Oryctolagus cuniculus AKR7L – Aldo-keto reductase family 7 like (gene/pseudogene) [A0A5F9C573]

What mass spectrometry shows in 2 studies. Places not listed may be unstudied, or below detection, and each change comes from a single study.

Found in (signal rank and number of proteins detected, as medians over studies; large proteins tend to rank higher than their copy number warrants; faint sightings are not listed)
liver (Oryctolagus cuniculus with Rabbit haemorrhagic disease virus) [#72 of 1200 (1 study)]
liver [#71 of 1100 (1 study)]
heart left ventricle [#780 of 4300 (1 study)]